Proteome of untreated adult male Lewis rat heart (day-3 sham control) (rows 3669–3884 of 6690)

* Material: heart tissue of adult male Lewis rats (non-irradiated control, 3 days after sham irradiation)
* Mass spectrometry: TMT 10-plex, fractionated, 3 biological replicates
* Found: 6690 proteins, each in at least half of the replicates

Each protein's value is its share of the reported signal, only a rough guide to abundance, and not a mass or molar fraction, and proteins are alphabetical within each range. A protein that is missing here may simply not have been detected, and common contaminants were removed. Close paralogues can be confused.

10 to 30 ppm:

* Acot3
* Aldh18a1
* Ankh
* Aplp2
* Arap3
* Arhgef37
* Ascc1
* Atp2c1
* Babam2
* Bms1
* Brcc3
* Brk1
* C8g
* Camsap2
* Carnmt1
* Cbr3
* Cbx5
* Ccdc86
* Cd63
* Cd99l2
* Cdc42ep1
* Cdkn1b
* Celf1
* Cetn2
* Champ1
* Chl1
* Clec14a
* Cnn2
* Cnot10
* Cnot4
* Cog2
* Cog8
* Col4a4
* Copz2
* Cpn2
* Cpsf3
* Crbn
* Crtapl1
* Csnk1g3
* Cstf3
* D3ZZ08 Uncharacterized protein
* D4A4L6 Uncharacterized protein
* Dctn6
* Ddi2
* Ddx39a
* Dgat1
* Dnajc15
* Dnajc30
* Dnmbp
* Dpm1
* Dpp8
* Dpp9
* Dvl3
* Eef2k
* Efhd2
* Egflam
* Eif2s3
* Emc4
* Engase
* Eps8
* F10
* Fads3
* Fbxo30
* Fcho2
* Fermt3
* Fnta
* Foxk1
* Frmd5
* Galk2
* Galnt1
* Gatad2a
* Gatc
* Gba2
* Gbp6
* Gde1
* Ggct
* Ggcx
* Glrx2
* Grhpr
* Grk2
* Gsk3a
* Gtpbp3
* Hmgcs1
* Homer2
* Ifit3
* Ift81
* Ikbkg
* Il1rap
* Immp1l
* Ints3
* Itfg1
* Itga2
* Itih5
* Itpkb
* Kpna4
* Lix1l
* Lman2l
* LOC100294508
* LOC100911305
* LOC103689968
* Lxn
* M0RA79 Uncharacterized protein
* Mad1l1
* Map4k5
* Mapk8
* Mapkap1
* Mfap2
* Micu3
* Mindy1
* Mospd1
* Mpdz
* Mpv17
* Mrps18a
* Mrs2
* Mthfd2l
* Mtx3
* Mvb12b
* Myg1
* Myo9b
* Nav2
* Necap1
* Nf2
* Nfia
* Nmd3
* Nop58
* Npc2
* Nubp1
* Nup58
* Osbpl3
* P3h1
* Pcna
* Pdcl
* Pds5a
* Pdxp
* Pex16
* Phykpl
* Pip4p2
* Pip5k1a
* Pitpnm1
* Plekha2
* Plekhf1
* Plrg1
* Pnkp
* Ppme1
* Prkag2
* Prmt3
* Ptpn2
* Ptprb
* Ptprs
* Pus1
* Pxmp2
* Pycard
* Pygl
* Q9R0H4 Beta cardiac myosin heavy chain
* Rab22a
* Rab2b
* Ranbp10
* Rbbp6
* Rbp4
* Rcc2
* RGD1560334_predicted
* Rnmt
* S100a11
* Safb2
* Scfd2
* Sec24a
* Sema4b
* Serpina3c
* Serpine2
* Sestd1
* Sh3bp5
* Sipa1
* Slc25a26
* Slc38a10
* Slc9a6
* Smcr8
* Smg8
* Snrpd1
* Sort1
* Spata5
* Stom
* Stx8
* Synj2
* Tdrd3
* Tes
* Tkfc
* Tmbim6
* Tmco1
* Tmed8
* Tmem209
* Tmem33
* Tmem9b
* Trafd1
* Trappc1
* Trim32
* Tubgcp3
* Txnl4a
* Ube2h
* Ube2r2
* Ube2v2
* Ubxn6
* Use1
* Vamp8
* Vma12
* Vps4b
* Vps51
* Vrk1
* Vwa7
* Washc4
* Wdr13
* Yeats4
* Yipf5
* Yy1
* Zmat2
* Zpr1
* Zranb2